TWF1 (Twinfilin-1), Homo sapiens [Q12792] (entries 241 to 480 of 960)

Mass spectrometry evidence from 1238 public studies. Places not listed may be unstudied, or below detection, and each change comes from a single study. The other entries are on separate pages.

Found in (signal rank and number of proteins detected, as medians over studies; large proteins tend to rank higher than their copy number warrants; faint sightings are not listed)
• KM12 cells | no. 1200 of 5500 (2 studies, 780 to 1500)
• cardiac fibroblasts | no. 880 of 3200 (2 studies, 830 to 940)
• ACH-3P cells | no. 800 of 2600 (1 study)
• brain endothelial cells | no. 1400 of 8500 (1 study)
• UPMM2 cells | no. 860 of 3000 (1 study)
• bone marrow mesenchymal stem cells | no. 990 of 4000 (3 studies, 830 to 1000)
• PNT1A cells | no. 1100 of 5300 (1 study)
• pancreatic ductal adenocarcinoma xenograft (Homo sapiens with Mus musculus) | no. 830 of 2800 (1 study)
• cytotrophoblast progenitor cells | no. 850 of 2900 (1 study)
• BT-474 cells | no. 1200 of 5800 (4 studies, 810 to 2900)
• MRC-5 cells (Homo sapiens with Simian adenovirus Y25 with Severe acute respiratory syndrome coronavirus 2) | no. 1200 of 5900 (1 study)
• NCI-H1650 cells | no. 920 of 3300 (1 study)
• nasal epithelium ALI culture (Homo sapiens with Severe acute respiratory syndrome coronavirus 2) | no. 1000 of 4300 (1 study)
• LGG275 astrocytoma cells | no. 1200 of 5300 (1 study)
• A549 cells (Homo sapiens with Simian adenovirus Y25 with Severe acute respiratory syndrome coronavirus 2) | no. 1300 of 6400 (1 study)
• Calu-3 cells (Homo sapiens with Severe acute respiratory syndrome coronavirus 2) | no. 1400 of 7400 (4 studies, 1100 to 1900)
• honeycomb cyst airway | no. 950 of 3500 (1 study)
• neuroepithelial stem cells | no. 910 of 3200 (1 study)
• HPAF-II cells | no. 840 of 2700 (3 studies, 420 to 890)
• microglia | no. 1400 of 7200 (1 study)
• ES-2 cells | no. 1100 of 4800 (1 study)
• A-498 cells | no. 1200 of 5300 (2 studies, 1100 to 1300)
• pancreatic duct-like organoids | no. 1200 of 5200 (2 studies, 760 to 1600)
• HCA2 fibroblasts | no. 720 of 2000 (1 study)
• A2780 cells | no. 1400 of 7300 (3 studies, 800 to 1500)
• trophoblast stem cells | no. 1200 of 5200 (2 studies)
• Flp-In 293 cells | no. 1400 of 7700 (1 study)
• Calu-3 cells | no. 1400 of 7400 (2 studies)
• HBEC3-KT cells | no. 1100 of 4600 (1 study)
• AGS cells | no. 1200 of 5300 (3 studies, 880 to 1400)
• SNU-387 cells | no. 1300 of 6300 (2 studies)
• SW48 cells | no. 950 of 3400 (1 study)
• SK-MEL-239 cells | no. 1100 of 4700 (1 study)
• podocytes | no. 850 of 2700 (2 studies, 610 to 1100)
• NB1 cells | no. 1500 of 8300 (2 studies, 1400 to 1600)
• jejunal enteroids | no. 1300 of 6700 (1 study)
• HLE-B3 cells | no. 1100 of 4600 (1 study)
• trophectoderm-like cells | no. 1500 of 8600 (1 study)
• GAMG cells | no. 1400 of 7000 (2 studies, 760 to 2000)
• 2-cell embryo | no. 1300 of 6100 (1 study)
• SNU-C5 cells (Homo sapiens with Escherichia coli) | no. 1600 of 9100 (1 study)
• colon organoids | no. 970 of 3300 (3 studies, 520 to 1000)
• low-grade serous ovarian cancer cells | no. 970 of 3400 (1 study)
• endothelial cells | no. 1100 of 4300 (1 study)
• liver endothelial cells | no. 1500 of 8400 (1 study)
• ECRF24 cells | no. 960 of 3300 (1 study)
• prostate | no. 840 of 2500 (3 studies, 370 to 920)
• Mast97 cells | no. 1600 of 8700 (1 study)
• endothelial colony forming cells | no. 1500 of 8300 (1 study)
• Huh-7 Lunet cells | no. 870 of 2700 (1 study)
• astrocytes | no. 1100 of 4000 (3 studies, 820 to 1300)
• HGEK-16 gingival keratinocytes (Homo sapiens with Aggregatibacter actinomycetemcomitans) | no. 980 of 3300 (1 study)
• DKFZ-BT40 cells | no. 1300 of 5600 (1 study)
• patient-derived glioblastoma cells | no. 1100 of 4100 (1 study)
• H1944 cells | no. 870 of 2700 (1 study)
• bronchial epithelial cells | no. 1000 of 3700 (3 studies, 750 to 1000)
• K029A cells | no. 1400 of 6600 (1 study)
• RERF-LC-KJ cells | no. 970 of 3300 (1 study)
• coronary artery smooth muscle cells | no. 1000 of 3600 (2 studies, 990 to 1100)
• MelJuSo cells | no. 1200 of 5000 (2 studies, 1100 to 1400)
• MCF-7 cells | no. 1200 of 4600 (33 studies, middle half 950 to 1500)
• WPMY-1 cells | no. 950 of 3100 (1 study)
• LPS141 cells | no. 1400 of 6600 (1 study)
• fibroblastic foci | no. 890 of 2700 (1 study)
• OMM2.5 cells | no. 990 of 3400 (1 study)
• IGROV1 cells | no. 1200 of 5200 (1 study)
• fibroblasts (Homo sapiens with Human betaherpesvirus 5) | no. 1400 of 6900 (1 study)
• BT-549 cells | no. 1300 of 5900 (4 studies, 1100 to 1700)
• 293T cells (Homo sapiens with Severe acute respiratory syndrome coronavirus 2) | no. 1500 of 7600 (1 study)
• 143B cells | no. 1200 of 4500 (1 study)
• CHME3 cells | no. 1100 of 3800 (1 study)
• MDA-MB-468 cells | no. 1300 of 5600 (5 studies, 1000 to 3200)
• nasal mucosa | no. 1100 of 4000 (1 study)
• umbilical vein endothelial cells | no. 1100 of 4100 (6 studies, 690 to 1700)
• kidney endothelial cells | no. 1600 of 8500 (1 study)
• sputum | no. 770 of 1900 (2 studies, 740 to 790)
• BT40 cells | no. 1200 of 4600 (1 study)
• Caki-1 cells | no. 920 of 2800 (2 studies, 660 to 1200)
• pancreatic ductal adenocarcinoma cells | no. 660 of 1400 (1 study)
• lung endothelial cells | no. 1600 of 8500 (1 study)
• retinal pigment epithelium | no. 1500 of 7100 (1 study)
• Huh7 cells (Homo sapiens with Zika virus) | no. 750 of 1800 (1 study)
• blastocyst | no. 1300 of 5800 (1 study)
• semen | no. 750 of 1800 (1 study)
• colorectal tumor | no. 1100 of 4000 (5 studies, 1100 to 1600)
• osteoblasts | no. 1500 of 7100 (1 study)
• Hs 578T cells | no. 1300 of 5600 (2 studies, 1100 to 1600)
• UMRC-2 cells | no. 870 of 2400 (1 study)
• naive pluripotent stem cells | no. 1200 of 4300 (1 study)
• SW1990 cells | no. 1500 of 7000 (1 study)
• UPMD2 cells | no. 1000 of 3200 (1 study)
• valve interstitial cells | no. 1600 of 7600 (1 study)
• RD cells | no. 1600 of 7700 (2 studies, 1100 to 2100)
• U251 cells | no. 1300 of 5400 (3 studies, 470 to 1400)
• skin-derived mast cells | no. 1200 of 4100 (1 study)
• NUGC-4 cells | no. 870 of 2300 (1 study)
• glioblastoma stem cells | no. 980 of 2900 (2 studies, 800 to 1200)
• SEM cells | no. 1600 of 8100 (1 study)
• pancreatic islets | no. 1200 of 4700 (3 studies, 1200 to 1900)
• Huh1 cells | no. 1400 of 5900 (2 studies, 1300 to 1400)
• HPAC cells | no. 890 of 2400 (3 studies, 590 to 960)
• dermal microvascular endothelial cells | no. 1500 of 6700 (2 studies, 750 to 2200)
• frontal lobe | no. 990 of 3000 (1 study)
• NCI-H838 cells | no. 1000 of 3100 (1 study)
• bone marrow stromal stem cells | no. 1100 of 3700 (1 study)
• exocrine pancreas | no. 1400 of 5800 (2 studies, 1300 to 1500)
• medulloblastoma tumor | no. 1700 of 8300 (1 study)
• HaCaT cells | no. 1200 of 3900 (7 studies, 620 to 1800)
• SU.86.86 cells | no. 1600 of 7900 (1 study)
• luminal progenitor cells | no. 1400 of 5800 (1 study)
• anus | no. 930 of 2600 (1 study)
• MCF10A cells | no. 1200 of 4500 (10 studies, middle half 1100 to 1500)
• thoracic aorta | no. 1500 of 6800 (1 study)
• tumor pericytes | no. 1400 of 5600 (1 study)
• kidney tubules | no. 1300 of 5000 (1 study)
• blood outgrowth endothelial cells | no. 1700 of 8300 (1 study)
• HEK293 cells | no. 1400 of 5700 (48 studies, middle half 1100 to 1900)
• foreskin fibroblasts | no. 1000 of 3000 (3 studies, 940 to 1800)
• Huh7 cells (Homo sapiens with Poliovirus) | no. 790 of 1800 (1 study)
• C-28/I2 cells | no. 1200 of 3800 (1 study)
• breast tumor | no. 1100 of 3200 (9 studies, middle half 810 to 1400)
• thyroid gland | no. 1200 of 4100 (2 studies, 1100 to 1300)
• pericytes | no. 1500 of 6500 (1 study)
• ABC-1 cells | no. 1100 of 3300 (1 study)
• OE33 cells | no. 1300 of 4600 (2 studies, 930 to 1600)
• lung microvascular endothelial cells | no. 1300 of 4600 (1 study)
• Capan-2 cells | no. 930 of 2400 (3 studies, 900 to 950)
• giant cell tumor of bone cells | no. 1600 of 7000 (1 study)
• HEK293 Flp-In cells | no. 1700 of 8400 (1 study)
• SK-MEL-2 cells | no. 1500 of 6600 (1 study)
• medulla oblongata | no. 1000 of 2900 (1 study)
• astrocytes (Homo sapiens with Severe acute respiratory syndrome coronavirus 2) | no. 1400 of 5600 (1 study)
• colon | no. 1300 of 4300 (8 studies, middle half 1100 to 1400)
• MFM223 and MDA-MB-231 cells | no. 1600 of 6900 (1 study)
• SW620 cells | no. 1600 of 6700 (4 studies, 1200 to 1900)
• HMC3 cells | no. 1700 of 8100 (2 studies, 710 to 2800)
• aortic endothelial cells | no. 1500 of 6100 (2 studies)
• glomerulus | no. 830 of 1800 (3 studies, 670 to 980)
• myotubes | no. 980 of 2500 (3 studies, 770 to 1000)
• Huh7 cells (Homo sapiens with MERS coronavirus) | no. 1600 of 6900 (1 study)
• colon mucosa | no. 1200 of 3700 (4 studies, 1000 to 1600)
• myospheres | no. 970 of 2500 (1 study)
• OVSAHO cells | no. 1400 of 5000 (1 study)
• PL45 cells | no. 970 of 2500 (1 study)
• coronary artery endothelial cells | no. 1200 of 3900 (4 studies, 530 to 1900)
• CuFi-5 cells | no. 1200 of 3700 (1 study)
• oral squamous cell carcinoma | no. 1300 of 4600 (1 study)
• jejunal mucosa | no. 1600 of 6400 (1 study)
• seminal vesicle | no. 840 of 1800 (1 study)
• 1BR3-hTERT cells | no. 1700 of 7400 (1 study)
• SK-N-SH cells (Homo sapiens with Severe acute respiratory syndrome coronavirus 2) | no. 1300 of 4600 (1 study)
• Patu-T cells | no. 1000 of 2800 (1 study)
• 451Lu cells | no. 1200 of 4000 (1 study)
• testicular peritubular cells | no. 1000 of 2600 (2 studies, 480 to 1500)
• pancreatic stroma | no. 890 of 2000 (1 study)
• iPSC-derived endothelial cells | no. 1600 of 6700 (1 study)
• femoral artery | no. 1200 of 3600 (1 study)
• SNU-C5 cells | no. 1800 of 8000 (1 study)
• Flp-In T-REx 293 cells | no. 1800 of 8300 (1 study)
• bone marrow stromal cells | no. 1100 of 2800 (2 studies, 720 to 1400)
• colon submucosa/wall | no. 1100 of 3000 (1 study)
• HAP1 cells | no. 1700 of 7000 (12 studies, middle half 1300 to 2000)
• lung | no. 1400 of 4700 (7 studies, 800 to 2400)
• breast | no. 1500 of 5900 (3 studies, 1300 to 2300)
• Huh7 cells (Homo sapiens with Severe acute respiratory syndrome coronavirus 2) | no. 1500 of 5900 (2 studies, 980 to 2100)
• DKFZ-BT66 cells | no. 1500 of 5700 (1 study)
• granulosa cells | no. 1300 of 4000 (4 studies, 950 to 2100)
• lung tumor | no. 1400 of 4700 (5 studies, 730 to 1700)
• MDA-MB-231 cells | no. 1400 of 4500 (37 studies, middle half 1000 to 1600)
• Hs 766T cells | no. 990 of 2400 (2 studies, 960 to 1000)
• CHLA-266 cells | no. 1100 of 2700 (1 study)
• SW1710 cells | no. 1000 of 2500 (1 study)
• placenta | no. 920 of 2100 (2 studies, 810 to 1000)
• PANC-1 and stellate cell co-culture | no. 960 of 2200 (1 study)
• alveolar type 2 epithelial cells | no. 1000 of 2600 (1 study)
• astrocytes (Homo sapiens with Human immunodeficiency virus 1 with Severe acute respiratory syndrome coronavirus 2) | no. 1500 of 5600 (1 study)
• KCNR cells | no. 1900 of 8700 (1 study)
• olfactory neuroepithelial cells | no. 1100 of 2900 (1 study)
• ovarian carcinoma | no. 1400 of 4400 (1 study)
• skin | no. 1200 of 3400 (10 studies, middle half 1000 to 1400)
• anterior lens capsule | no. 1500 of 5500 (1 study)
• adipose-derived stem cells | no. 1200 of 3100 (1 study)
• pericytes (Homo sapiens with Human immunodeficiency virus 1 with Severe acute respiratory syndrome coronavirus 2) | no. 1700 of 6500 (1 study)
• HPDE cells | no. 1100 of 2500 (1 study)
• AC16 cells | no. 1700 of 6500 (2 studies, 1600 to 1700)
• tumor | no. 1700 of 6200 (1 study)
• carotid atherosclerotic plaque | no. 1400 of 4400 (1 study)
• osteosarcoma cells | no. 1800 of 7100 (1 study)
• liver metastasis | no. 1800 of 7000 (1 study)
• pancreas | no. 1400 of 4500 (5 studies, 750 to 2600)
• SGBS preadipocytes | no. 1100 of 2600 (1 study)
• LN-229 cells | no. 1100 of 2900 (1 study)
• ileum | no. 1300 of 3500 (1 study)
• kidney | no. 1300 of 3900 (5 studies, 840 to 2200)
• SK-HEP-1 cells | no. 1300 of 3600 (1 study)
• small airway | no. 1100 of 2600 (1 study)
• NCI-H2030 cells | no. 1600 of 5600 (2 studies, 1400 to 1800)
• MKL-1 cells (Homo sapiens with Merkel cell polyomavirus) | no. 1300 of 3900 (1 study)
• primary hepatocytes | no. 1600 of 5400 (2 studies)
• COR-L24 cells | no. 2000 of 8500 (1 study)
• proximal tubular epithelial cells | no. 1700 of 6400 (1 study)
• teratoma | no. 1300 of 3400 (1 study)
• pancreatic β-like cell spheroids | no. 1000 of 2400 (1 study)
• pericytes (Homo sapiens with Severe acute respiratory syndrome coronavirus 2) | no. 1700 of 6500 (1 study)
• rectal cancer | no. 1400 of 4000 (1 study)
• pancreatic tumor stroma | no. 950 of 1900 (1 study)
• Hep3B2.1-7 cells | no. 1800 of 6600 (1 study)
• cultured adipocytes | no. 1700 of 6000 (1 study)
• A549-ACE2 cells (Homo sapiens with Severe acute respiratory syndrome coronavirus 2) | no. 1600 of 5700 (3 studies, 1100 to 1700)
• HFF-1 cells (Homo sapiens with Monkeypox virus) | no. 1200 of 3000 (1 study)
• cortical organoids | no. 1500 of 4900 (4 studies, 1100 to 2000)
• intestine | no. 1100 of 2600 (1 study)
• 293T cells | no. 1600 of 5400 (2 studies, 1500 to 1700)
• MCF7-TR cells | no. 780 of 1300 (1 study)
• brainstem | no. 1400 of 4000 (1 study)
• mammary xenograft tumor (Homo sapiens with Mus musculus) | no. 2000 of 8100 (1 study)
• HK-2 cells (Homo sapiens with Severe acute respiratory syndrome coronavirus 2) | no. 1500 of 4300 (1 study)
• epithelium overlying fibroblastic foci | no. 1100 of 2500 (1 study)
• A549-ACE2 cells | no. 1700 of 5700 (3 studies, 1100 to 1700)
• iPSC-derived neurons | no. 1800 of 6800 (6 studies, 1100 to 2500)
• HEK293T cells | no. 1600 of 5300 (45 studies, middle half 1100 to 2300)
• liver | no. 1500 of 4700 (19 studies, middle half 1300 to 1800)
• SU-DIPGXIII cells | no. 1100 of 2600 (1 study)
• CFPAC-1 cells | no. 1100 of 2200 (2 studies, 1000 to 1100)
• KGN cells | no. 1400 of 4100 (3 studies, 1300 to 1500)
• PSN1 cells | no. 2100 of 8900 (1 study)
• iPSC-derived cardiac cells | no. 1900 of 6800 (1 study)
• bladder cancer cell lines | no. 1600 of 4900 (1 study)
• brown adipocytes | no. 1300 of 3100 (1 study)
• macrophages | no. 1400 of 3600 (2 studies, 1200 to 1600)
• urinary bladder | no. 1500 of 4600 (1 study)
• BT12 cells | no. 1100 of 2400 (1 study)
• sperm | no. 1500 of 4000 (7 studies, 740 to 2300)
• KURAMOCHI cells | no. 1600 of 5100 (1 study)
• pancreatic cancer cells | no. 1800 of 6300 (3 studies, 930 to 2200)
• Huh7 xenograft tumor (Homo sapiens with Mus musculus) | no. 1500 of 4400 (1 study)
• RT-112 cells | no. 1200 of 2600 (2 studies, 1100 to 1300)
• medulloblastoma | no. 2000 of 7700 (2 studies, 1600 to 2400)
• bile | no. 1000 of 2000 (2 studies, 640 to 1500)
• midbrain organoids | no. 1500 of 4400 (2 studies, 1300 to 1800)